## 2-oxoisovalerate dehydrogenase subunit beta, mitochondrial (Bckdhb) in Mus musculus

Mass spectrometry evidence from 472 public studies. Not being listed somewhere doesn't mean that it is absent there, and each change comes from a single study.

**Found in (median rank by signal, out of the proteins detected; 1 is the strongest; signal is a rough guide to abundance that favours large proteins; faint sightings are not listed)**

- right ventricle [#480 of 4800 (4 studies, 280 to 610)]
- brown adipose tissue [#440 of 3800 (12 studies, middle half 360 to 570)]
- kidney glomerulus [#680 of 8800 (1 study)]
- left ventricle [#530 of 4700 (6 studies, 270 to 740)]
- MIN6 cells [#750 of 8300 (1 study)]
- hepatocytes [#610 of 5300 (4 studies, 44 to 2100)]
- heart [#570 of 3500 (34 studies, middle half 500 to 840)]
- triceps brachii muscle [#430 of 2000 (1 study)]
- cardiomyocytes [#420 of 1800 (3 studies, 290 to 540)]
- heart left ventricle [#510 of 2500 (8 studies, middle half 400 to 960)]
- gastric epithelial cells [#690 of 4400 (1 study)]
- liver [#730 of 4600 (92 studies, middle half 520 to 930)]
- stomach [#940 of 7700 (3 studies, 590 to 2900)]
- pancreas [#760 of 4800 (4 studies, 470 to 1200)]
- soleus muscle [#760 of 4500 (6 studies, 400 to 1600)]
- heart infarct border zone [#620 of 2900 (1 study)]
- right atrium [#880 of 5500 (2 studies, 590 to 1200)]
- left atrium [#870 of 5300 (2 studies, 640 to 1100)]
- adipose tissue [#970 of 6500 (1 study)]
- gonadal adipose tissue [#1000 of 6400 (1 study)]
- skeletal muscle fibers [#550 of 1700 (2 studies, 470 to 630)]
- 3T3-L1 adipocytes [#740 of 2200 (1 study)]
- lacrimal gland [#620 of 1500 (1 study)]
- gonadal white adipocytes [#1400 of 7600 (1 study)]
- subcutaneous adipose tissue [#1300 of 6200 (2 studies, 1200 to 1400)]
- kidney [#1200 of 5100 (26 studies, middle half 960 to 1300)]
- subcutaneous white adipose tissue [#1300 of 6100 (3 studies, 1100 to 1500)]
- quadriceps muscle [#950 of 3100 (3 studies, 520 to 1300)]
- mixed forebrain culture [#1000 of 3300 (1 study)]
- primary hepatocytes [#1300 of 4900 (2 studies, 1100 to 1400)]
- gastrocnemius muscle [#1100 of 3400 (5 studies, 500 to 1500)]
- rectus femoris muscle [#960 of 2700 (1 study)]
- thoracic aorta [#1700 of 7900 (1 study)]
- mini-oocytes [#1500 of 6000 (1 study)]
- Y1 cells [#1200 of 3400 (1 study)]
- glomerulus [#1500 of 5100 (4 studies, 1100 to 3000)]
- hepatoma cells [#1900 of 8600 (1 study)]
- epididymal white adipose tissue [#1400 of 4800 (5 studies, 1200 to 2400)]
- tibialis anterior muscle [#1100 of 2500 (2 studies)]
- kidney cortex [#870 of 1700 (1 study)]
- liver-recruited macrophages [#1500 of 4600 (1 study)]
- muscle [#1300 of 3500 (2 studies, 1200 to 1500)]
- reprogrammed hepatocytes [#1400 of 3800 (1 study)]
- aortic root [#1100 of 2400 (1 study)]
- retinal progenitor cells [#1700 of 4700 (1 study)]
- skeletal muscle [#1500 of 3700 (10 studies, middle half 1200 to 1700)]
- visceral adipose tissue [#2000 of 6300 (2 studies, 1700 to 2300)]
- embryonic stem cells [#1800 of 5000 (24 studies, middle half 1600 to 2100)]
- brain endothelial cells [#1800 of 4900 (4 studies, 1500 to 2500)]
- kidney tubules [#2000 of 6100 (2 studies, 1000 to 3000)]
- neural stem cells [#2100 of 6500 (2 studies, 1100 to 3100)]
- diaphragm [#2100 of 6100 (1 study)]
- ovary [#2200 of 6900 (2 studies, 1900 to 2600)]
- astrocytes [#2200 of 6800 (2 studies, 1200 to 3300)]
- podocytes [#2000 of 5500 (2 studies, 1300 to 2700)]
- midbrain [#2000 of 5100 (1 study)]
- mesangial cells [#1600 of 3500 (1 study)]
- dentate gyrus [#1900 of 4700 (1 study)]
- pluripotent stem cells [#2400 of 7000 (1 study)]
- NSC-34 cells [#2300 of 6300 (1 study)]
- splenic red pulp macrophages [#2300 of 6400 (1 study)]
- nucleus accumbens [#2100 of 5400 (1 study)]
- N9 microglia [#2300 of 6300 (1 study)]
- mIMCD-3 cells [#2100 of 5100 (2 studies, 1900 to 2300)]
- colon epithelium (Mus musculus with Citrobacter rodentium) [#2400 of 6300 (1 study)]
- cerebellum [#2300 of 6000 (7 studies, 1700 to 3900)]
- neuroblastoma tumor [#2700 of 8200 (2 studies, 1600 to 3900)]
- cortical astrocytes [#2500 of 6500 (1 study)]
- alveolar type 2 cells [#1900 of 3700 (1 study)]
- pancreatic islets [#2400 of 5900 (5 studies, 1400 to 2800)]
- aorta [#2100 of 4400 (3 studies, 1800 to 2900)]
- embryonic cerebral cortex [#2500 of 6200 (2 studies, 2000 to 2900)]
- anterior presomitic mesoderm [#2800 of 7500 (1 study)]
- inhibitory forebrain neurons [#2000 of 3800 (1 study)]
- large intestine [#2800 of 7300 (1 study)]
- ML-1 cells [#2700 of 7100 (1 study)]
- hippocampal neurons [#2800 of 7300 (2 studies, 2700 to 2900)]
- BV-2 cells [#3000 of 8100 (1 study)]
- somites [#2900 of 7500 (1 study)]
- hypothalamus [#2700 of 6700 (4 studies, 2300 to 4400)]
- AML12 cells [#2600 of 5800 (2 studies, 2100 to 3000)]
- RAW264.7 cells [#2500 of 5300 (3 studies, 2000 to 2800)]
- cerebral cortex [#2800 of 6700 (8 studies, middle half 2600 to 3100)]
- peritoneal macrophages [#2900 of 6800 (1 study)]
- glomeruli [#3400 of 9700 (1 study)]
- posterior presomitic mesoderm [#3000 of 7400 (1 study)]
- bEnd.3 cells [#2600 of 5300 (2 studies)]
- gastruloids [#2500 of 5000 (1 study)]
- kidney medullary cells [#2300 of 4200 (1 study)]
- J774A.1 cells [#2700 of 5900 (1 study)]
- fibroblasts [#2800 of 6400 (2 studies, 2000 to 3700)]
- glomerular endothelial cells [#2300 of 4000 (1 study)]
- cardiac outflow tract [#2900 of 6200 (1 study)]
- small intestine [#2800 of 6000 (2 studies, 2600 to 3000)]
- cortical thymic epithelial cells [#2000 of 2900 (1 study)]
- striatum [#2800 of 6100 (6 studies, 2100 to 5200)]
- prefrontal cortex [#2900 of 6300 (2 studies, 2500 to 3200)]
- brainstem [#2100 of 3300 (1 study)]
- submandibular gland [#2300 of 3900 (1 study)]
- NCU10K cells [#2200 of 3600 (1 study)]
- cortex [#2400 of 4200 (1 study)]
- muscle-tendon junction [#2200 of 3400 (1 study)]
- bone marrow [#3000 of 6200 (1 study)]
- full-grown oocytes [#2400 of 4200 (1 study)]
- hippocampus [#2900 of 5700 (18 studies, middle half 2500 to 3100)]
- spinal cord [#2300 of 3500 (3 studies, 1600 to 3200)]
- spermatogonia [#3000 of 5900 (2 studies, 2000 to 3900)]
- sperm [#2700 of 4700 (2 studies, 2400 to 2900)]
- forebrain [#3400 of 7600 (1 study)]
- cortical neurons [#3100 of 6000 (5 studies, 2400 to 5800)]
- cancer-associated fibroblasts [#3000 of 5500 (1 study)]
- brain [#3100 of 5900 (26 studies, middle half 2600 to 3600)]
- embryo [#3100 of 5700 (1 study)]
- testis [#3500 of 7200 (5 studies, 1900 to 4200)]
- colon epithelial cells [#3400 of 6800 (3 studies, 1900 to 3500)]
- tendon [#2500 of 3600 (1 study)]
- primary neurons [#3900 of 9200 (1 study)]
- cortico-hippocampal neurons [#2600 of 3800 (1 study)]
- small cell lung cancer cells [#3200 of 5700 (1 study)]
- CGR8 cells [#3300 of 6000 (1 study)]
- sublingual gland [#2600 of 3900 (1 study)]
- peritoneal mast cells [#2900 of 4700 (1 study)]
- Ba/F3 cells [#3100 of 5300 (2 studies, 2200 to 3900)]
- GT1-7 cells [#2600 of 3700 (1 study)]
- lung [#3500 of 7000 (9 studies, middle half 2700 to 3800)]
- alveolar macrophages [#2700 of 4000 (1 study)]
- cortical GFP-negative cells [#2900 of 4700 (1 study)]
- blastocyst [#2800 of 4200 (1 study)]
- cecum [#2800 of 4200 (1 study)]
- immortalized bone marrow-derived macrophages [#3300 of 5600 (2 studies, 3100 to 3400)]
- intestinal epithelial cells [#3700 of 7300 (1 study)]
- lung fibroblasts [#3700 of 7100 (1 study)]
- pancreatic epithelial cells [#3300 of 5400 (1 study)]
- corpus callosum [#3200 of 5100 (2 studies, 3100 to 3300)]
- hematopoietic progenitor cells [#3600 of 6600 (1 study)]
- embryonic fibroblasts [#3800 of 7300 (8 studies, middle half 2900 to 4600)]
- tenocytes [#3500 of 6200 (1 study)]
- colon [#3900 of 7500 (5 studies, 2100 to 5400)]
- blood progenitor cells [#4100 of 8300 (1 study)]
- LM3 cells [#3400 of 5800 (1 study)]
- iKras PDAC cells [#3300 of 5100 (1 study)]
- primary myoblasts [#3600 of 6000 (1 study)]
- NIH-3T3 cells [#3500 of 5800 (2 studies, 3100 to 3900)]
- embryo head [#4000 of 7400 (1 study)]
- Neuro-2a cells [#3900 of 7200 (2 studies, 3200 to 4700)]
- preCFU-E bone marrow progenitors [#3100 of 4400 (1 study)]
- thalamus [#4400 of 8800 (1 study)]
- IMG microglial cells [#4100 of 7700 (2 studies, 4100 to 4200)]
- thymus [#4200 of 7900 (2 studies, 3300 to 5100)]
- head [#3600 of 5800 (1 study)]
- E0771 cells [#3700 of 6000 (1 study)]
- mammary xenograft tumor (Homo sapiens with Mus musculus) [#4300 of 8100 (1 study)]
- spinal cord stem cell cultures [#3400 of 4900 (1 study)]
- CD4+ T cells [#4000 of 6600 (2 studies, 3600 to 4300)]
- bone marrow-derived macrophages [#3900 of 6200 (3 studies, 1700 to 4800)]
- LLC cells [#3700 of 5500 (1 study)]
- neocortex [#3600 of 5100 (1 study)]
- dorsal root ganglion [#4600 of 7900 (3 studies, 2200 to 5100)]
- microglia [#4100 of 6200 (5 studies, 1900 to 4500)]
- AML cells [#3900 of 5600 (1 study)]
- spleen [#4800 of 8200 (6 studies, 2600 to 5500)]
- retina [#4700 of 7300 (1 study)]
- B16-F10 cells [#4700 of 7400 (1 study)]
- MH22a cells [#4400 of 6300 (1 study)]
- Th2 cells [#4800 of 7200 (1 study)]
- spermatocytes [#4800 of 7000 (1 study)]
- pancreatic cancer cells [#5000 of 7100 (1 study)]
- CD8+ T cells [#5200 of 7700 (1 study)]
- intestine [#5400 of 8000 (1 study)]

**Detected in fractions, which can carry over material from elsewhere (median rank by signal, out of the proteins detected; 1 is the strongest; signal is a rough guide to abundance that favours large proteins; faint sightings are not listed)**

- liver, mitochondria [#250 of 1900 (6 studies, 150 to 650)]
- liver, cytoplasm [#480 of 6600 (1 study)]
- heart, mitochondria [#240 of 1500 (6 studies, 130 to 590)]
- liver, nuclear extract [#510 of 6500 (1 study)]
- kidney tubular epithelial cells, mitochondria [#250 of 1400 (1 study)]
- brown adipose tissue, mitochondria [#230 of 1100 (6 studies, 180 to 310)]
- kidney, mitochondria [#330 of 1600 (1 study)]
- skeletal muscle, mitochondria [#270 of 1000 (1 study)]
- heart left ventricle, soluble fraction [#600 of 3800 (1 study)]
- heart, membranes [#630 of 3800 (2 studies, 470 to 800)]
- liver, membranes [#690 of 3500 (1 study)]
- heart, decellularized extracellular matrix [#610 of 2600 (1 study)]
- brown adipocytes, mitochondria [#700 of 3200 (1 study)]
- primary hepatocytes, insoluble fraction [#590 of 2200 (1 study)]
- gastrocnemius muscle, soluble fraction [#990 of 4300 (1 study)]
- mesothelial cells, membranes [#1200 of 6000 (1 study)]
- kidney, nuclear extract [#1300 of 7200 (1 study)]
- small intestinal epithelial cells, membranes [#1600 of 6400 (1 study)]
- cortical neuron soma, soma [#1600 of 5800 (1 study)]
- gonadal white adipocytes, culture medium [#1900 of 6900 (1 study)]

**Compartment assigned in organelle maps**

- mitochondrion [cortical neurons, liver, E14TG2a cells, RAW264.7 cells]

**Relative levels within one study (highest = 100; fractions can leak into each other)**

- right ventricle 100, left ventricle 86, left atrium 36, right atrium 31
- podocytes 100, mesangial cells 71, glomerular endothelial cells 34
- liver 100, kidney 62, brain 23
- kidney 100, lung 4, spleen 1
- BV-2 cells 100, microglia 27, cultured microglia 23
- liver 100, kidney 62, brain 34
- liver 100, heart 68, stomach 54, gonadal adipose tissue 51, down to lung 9
- fractions of 4T1 cells: blebbisomes 100, motile vesicles 30, 2800 g pellet 29, large extracellular vesicles 15, down to small extracellular vesicles 4

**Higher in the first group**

- mouse Ba/F3 cells expressing FLT3-ITD with the insertion in the juxtamembrane domain; quizartinib (24 h) vs untreated: 1.6-fold (n=4)
- biceps femoris muscle of young mice; voluntary wheel running vs sedentary, male mice at ZT4: 1.7-fold (n=3)
- blastocysts from C57BL/6J female x PWK/PhJ male mice, cultured in vitro from 8-cell embryos vs full-grown oocytes of C57BL/6J female mice; blastocyst vs full-grown oocyte: quantified only in Blastocyst (n=2)
- brown adipose tissue of mice; 12 weeks high-fat diet vs chow diet, in wild type: 1.9-fold (n=4)
- primary CD4+ T cells from mice transduced with an empty vector; CD3/CD28 activation for 48 h vs non-stimulated, empty vector: 1.5-fold (n=4)
- gastrocnemius muscle of adult male mice; COX10 knockout vs wild type: 1.7-fold (n=3)
- kidney of C57BL/6J mice; 4 weeks vs 1 week of age: 3.8-fold (n=10)
- liver of male C57BL/6 mice; NPLC0393 vs no NPLC0393, both with CCl4: 1.3-fold (n=3)
- liver tissue of adult male C57BL/6N mice on a chow diet; IMT vs vehicle, both on a chow diet: 1.8-fold (n=3)
- liver tissue of adult male C57BL/6N mice on a high-fat diet; IMT vs vehicle, both on a high-fat diet: 1.8-fold (n=3)
- ultrapure mitochondria isolated from liver of adult male C57BL/6N mice on a chow diet; IMT vs vehicle, both on a chow diet: 1.5-fold (n=3)
- ultrapure mitochondria isolated from liver of adult male C57BL/6N mice on a high-fat diet; IMT vs vehicle, both on a high-fat diet: 1.7-fold (n=3)
- cytoplasmic fraction of livers from 3-month-old C57BL/6 mice; p62 S351A knock-in vs p62 wild type, both with hepatocyte Atg7 knockout: 1.8-fold
- cytoplasmic fraction of livers from 3-month-old C57BL/6 mice; p62 T352A knock-in vs p62 wild type, both with hepatocyte Atg7 knockout: 2.8-fold
- allograft tumors of mouse melanoma cells grown in C57BL/6 mice; Ndufs4 knockout vs non-targeting control: 1.9-fold (n=4)
- oocyte-like cells (mini-oocytes) induced in culture from mouse embryonic stem cells vs fully grown oocytes collected from ovaries of mice; 4F mini-oocytes (day 21) vs in vivo fully grown oocytes: 3.6-fold (n=3)
- oocyte-like cells (mini-oocytes) induced in culture from mouse embryonic stem cells vs fully grown oocytes collected from ovaries of mice; 8F mini-oocytes (day 21) vs in vivo fully grown oocytes: 2.2-fold (n=3)
- primary hepatocytes isolated from liver of adult male C57BL/6NTac mice and 2D-cultured vs liver of adult male C57BL/6NTac mice; 24 h 2D culture of primary hepatocytes vs whole liver: 2.5-fold (n=8)
- sorted male germ cells from mouse testis; early diplotene vs late pachytene spermatocytes: 3.4-fold (n=3)
- subcutaneous white adipose tissue of male C57BL/6J mice; cold (5 °C) vs thermoneutral (30 °C), 3 weeks: 2.7-fold (n=5)

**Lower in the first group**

- 3T3-L1 adipocytes differentiated in culture; Lactobacillus reuteri lysate vs untreated, day 8 of differentiation: 2.5-fold (n=4)
- B cells purified from lymph nodes of adult C57BL/6 mice; anti-IgM + anti-CD40 + IL-4 (40 h) vs naive: 1.6-fold (n=3)
- B cells purified from lymph nodes of adult C57BL/6 mice; anti-IgM + IL-4 (40 h) vs naive: 1.6-fold (n=3)
- membrane fraction of bone marrow cells from INR leukemic mice co-cultured with bone marrow endothelial cells; Compound 27 Elovl1 inhibitor (7 days) vs vehicle: 1.5-fold (n=3)
- crude mitochondrial fraction from brown adipose tissue of adult mice; cold (6 °C) for 24 h vs thermoneutrality (30 °C): 1.5-fold (n=3)
- in vitro activated cytotoxic T lymphocytes from mouse, maintained in IL-2; Usp30 knockout vs wild type, IL-2 maintained: 2.6-fold (n=4)
- in vitro activated cytotoxic T lymphocytes from mouse, maintained in IL-2; Usp30 knockout vs wild type, both restimulated with anti-CD3 for 4.5 h: 2.2-fold (n=4)
- mouse embryonic stem cells (E14TG2a) differentiated towards epiblast-like cells; 48 h of epiblast-like cell induction vs untreated: 1.6-fold (n=4)
- mouse embryonic stem cells (E14TG2a) differentiated towards epiblast-like cells; 72 h of epiblast-like cell induction vs untreated: 1.6-fold (n=4)
- epiblast-like cells differentiated for 48 h from mouse J1 embryonic stem cells vs naive mouse J1 embryonic stem cells cultured in 2i/LIF; epiblast-like cells (48 h differentiation) vs naive embryonic stem cells, both wild type: 1.5-fold (n=3)
- epididymal visceral white adipose tissue of mice; 4 weeks high-fat diet then 4 weeks chow vs 8 weeks regular chow: 2.4-fold (n=5)
- mouse embryonic stem cell-derived gastruloids; 72 h vs 0 h: 1.7-fold (n=3)
- mouse embryonic stem cell-derived gastruloids; 120 h vs 0 h: 1.7-fold (n=3)
- hearts of 26-day-old Bud23 fl/fl mice; Bud23 knockout (Mck-Cre) vs Cre-negative littermate control: 2.2-fold (n=3)
- heart tissue of mice; heterozygous Chchd10 mutant knock-in vs wild type: 2.6-fold (n=4)
- heart of young mice; cardiac-specific Cox10 knockout vs wild type: 1.4-fold (n=5)
- Percoll-purified mitochondria from hearts of mice; Lrpprc knockout vs control: 1.7-fold (n=3)
- hearts of mice; AAV wild-type Rbm20 vs PBS, in wild-type mice: 1.9-fold (n=4)
- hearts of mice; Rbm20-R636Q homozygous (DCM) vs wild type, both given PBS: 2.9-fold (n=4)
- NP-40 soluble fraction of left ventricles of 14-17 week old mice; Rbm20 P635L knock-in vs wild type: 1.9-fold (n=6)
- NP-40 soluble fraction of left ventricles of 14-17 week old mice; Rbm20 R636Q knock-in vs wild type: 2.6-fold (n=6)
- intestinal epithelial cells isolated from the colon of mice; wild-type Citrobacter rodentium infection vs uninfected: 1.3-fold (n=2)
- kidney of adult mice; unilateral ureteral obstruction vs sham operation: 12-fold (n=5)
- mitochondria isolated from liver of adult C3H/HeJ mice; DEN-induced tumor vs nontumor tissue of DEN-treated mice: 1.8-fold (n=9)
- liver of male C57BL/6 mice; CCl4 vs olive oil control: 1.3-fold (n=3)
- livers of adult female mice after 24 h fasting; hepatocyte Tsc1 knockout with RagA GTP vs wild type: 1.5-fold (n=4)
- cytoplasmic fraction of livers from 3-month-old C57BL/6 mice; hepatocyte-specific Atg7 knockout vs control: 3.3-fold
- cytoplasmic fraction of livers from 3-month-old C57BL/6 mice; hepatocyte Atg7 knockout with p62 S351A vs control: 1.8-fold
- mouse MBEC4 brain microvascular endothelial cells; low arginine vs normal arginine medium, both with DMSO: 1.7-fold (n=3)
- mouse MBEC4 brain microvascular endothelial cells; low arginine vs normal arginine medium, both with GCN2iB: 1.5-fold (n=3)
- mouse MH22a hepatoma cells; tirapazamine-resistant subline (kept in 5 µM tirapazamine) vs parental line: 1.5-fold (n=3)
- mouse NIH/3T3 fibroblasts; cycloheximide vs control: 1.6-fold (n=4)
- oocytes isolated from mouse ovaries; postnatal day 5 vs day 2: 2.5-fold (n=6)
- right ventricle of mice; Pkp2 conditional knockout vs control: 1.7-fold (n=5)
- right ventricle of adult mice; high-fat diet, L-NAME and chronic hypoxia vs standard chow diet: 1.7-fold (n=4)

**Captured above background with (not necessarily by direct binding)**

- alpha-TC1.6 mouse pancreatic alpha cells; SMNDC1 pull-down vs control pull-down: quantified only in SMNDC1 IP (n=2)
- anti-KLF5 and control IgG immunoprecipitations from mouse E14 embryonic stem cells; KLF5 antibody pull-down vs IgG control: quantified only in ESC KLF5 (n=3)
- anti-DBT immunoprecipitates from heart lysates of mice; DBT antibody IP vs IgG IP, mitolnc-deficient mice: 17-fold (n=3)
- antibody-guided proximity-labeling pull-downs from mouse RAW264.7 macrophage cells; SSBP1 antibody vs PABPC1 antibody: 3.1-fold (n=3)
- Cplx4 peptide affinity purifications from detergent extracts of adult mouse retina; wild-type Cplx4 peptide pull-down vs SNARE-binding-deficient mutant Cplx4 peptide pull-down: 2.1-fold (n=6, technical repeats)

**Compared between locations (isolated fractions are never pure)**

- Mus musculus mitochondria; heart vs skeletal muscle mitochondria, fed: 2.3-fold higher (n=5)
- Mus musculus; kidney vs brain: 2.7-fold higher (n=2)
- Mus musculus; kidney vs brain: 1.8-fold higher (n=2)
- Mus musculus nuclear extract; kidney vs liver, ZT4: 2.9-fold lower (n=3)
- Mus musculus nuclear extract; kidney vs liver, ZT7: 2.6-fold lower (n=3)
- heart tissue of mice; left atrium vs left ventricle: 2.4-fold lower (n=3)
- Mus musculus; liver vs brain: 4.4-fold higher (n=2)
- Mus musculus; liver vs brain: 2.9-fold higher (n=2)
- Mus musculus; lung vs kidney: 31-fold lower (n=3)
- Mus musculus nuclear extract; lung vs liver, ZT7: 10-fold lower (n=3)
- Mus musculus nuclear extract; lung vs liver, ZT10: 15-fold lower (n=3)
- Mus musculus; mesangial cells vs endothelial cells: 1.7-fold higher (n=5)
- Mus musculus; podocytes vs endothelial cells: 2.6-fold higher (n=5)
- heart tissue of mice; right atrium vs right ventricle: 3-fold lower (n=3)